## At1g09310 (T31J12.3 protein) in Arabidopsis thaliana

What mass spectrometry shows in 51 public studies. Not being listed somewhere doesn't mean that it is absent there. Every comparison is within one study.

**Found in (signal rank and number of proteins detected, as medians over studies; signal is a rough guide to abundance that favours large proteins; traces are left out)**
leaf epidermis  no. 180 of 3700 (1 study)
whole plant  no. 230 of 4600 (5 studies, 120 to 1300)
leaf epidermis (Arabidopsis thaliana with Fusarium graminearum)  no. 260 of 3600 (1 study)
rosette  no. 260 of 2500 (5 studies, 110 to 420)
shoot  no. 420 of 6000 (3 studies, 95 to 1600)
leaf trichomes  no. 190 of 940 (1 study)
seedling  no. 430 of 3900 (16 studies, middle half 210 to 640)
leaf  no. 340 of 1800 (15 studies, middle half 190 to 490)
seedling (Arabidopsis thaliana with Actinacidiphila cocklensis)  no. 630 of 2400 (1 study)
seedling (Arabidopsis thaliana with Actinacidiphila bryophytorum)  no. 640 of 2400 (1 study)

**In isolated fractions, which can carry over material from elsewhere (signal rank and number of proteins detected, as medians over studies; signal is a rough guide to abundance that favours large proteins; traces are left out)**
hypocotyl, cytosol  no. 37 of 2900 (1 study)
seedling, culture medium  no. 24 of 140 (1 study)
rosette, apoplast  no. 120 of 820 (1 study)
leaf, membranes  no. 290 of 2600 (1 study)
leaf, apoplastic fluid  no. 210 of 1300 (1 study)

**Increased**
seeds of Arabidopsis thaliana Col-0; 48 h vs 26 h after imbibition: 5.2x (n=3)
seeds of Arabidopsis thaliana Col-0; 72 h vs 48 h after imbibition: 5.8x (n=3)
seedlings of Arabidopsis thaliana Col-0; 150 mM NaCl for 2 days vs untreated, in Col-0: 2.8x (n=3)
seedlings of Arabidopsis thaliana bes1-D mutant; 150 mM NaCl for 2 days vs untreated, in bes1-D: 2.8x (n=3)
6-day-old Arabidopsis thaliana Col-0 seedlings; lincomycin vs untreated, in Col-0: 1.5x (n=3)

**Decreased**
leaves of Arabidopsis thaliana; amiNAA10 knockdown vs wild type: 1.8x (n=3)
leaves of 28-day-old Arabidopsis thaliana plants; pNHP1 line vs wild type: 1.7x (n=3)
leaves of 28-day-old Arabidopsis thaliana plants; pNHP2 line vs wild type: 1.8x (n=3)
apoplastic cell wall-associated proteins extracted with CaCl2 from rosettes of Arabidopsis thaliana accession Col-0; cold acclimation vs non-acclimated: 1.9x (n=4)
whole Arabidopsis thaliana plants; var1-1 mutant vs wild type, under cold stress at 12 °C: 3.2x (n=3)
Arabidopsis thaliana Col-0 plants; carbon starvation vs control with carbon: 1.7x (n=4)
Arabidopsis thaliana plants; carbon starvation vs control with carbon, in atg5 knockout: 1.7x (n=4)
Arabidopsis thaliana plants; carbon starvation vs control with carbon, in atg7 knockout: 1.6x (n=4)
Arabidopsis thaliana plants; nitrogen starvation vs control with nitrogen, in atg7 knockout: 2x (n=4); this study has 2 more such comparisons

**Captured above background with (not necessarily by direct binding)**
anti-FLAG immunoprecipitates from crosslinked nuclei of Arabidopsis thaliana seedlings; VRN1-FLAG line #37 IP vs IP in wild type without the transgene: 2.4x (n=2)